Title: ZEAMMB73_Zm00001d034914 – Protein EXPORTIN 1A, Zea mays

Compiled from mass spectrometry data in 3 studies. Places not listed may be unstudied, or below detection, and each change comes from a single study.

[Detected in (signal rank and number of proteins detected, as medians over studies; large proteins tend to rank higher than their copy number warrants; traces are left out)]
root: no. 1300 of 3100 (2 studies, 590 to 2100)

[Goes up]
PEG osmotic stress vs control in tolerant line, in leaves of popcorn maize seedlings of the osmotic-tolerant inbred line 1824-2: 2.6-fold (n=3)
PEG osmotic stress vs control in sensitive line, in leaves of popcorn maize seedlings of the osmotic-sensitive inbred line 1877-3: 2.4-fold (n=3)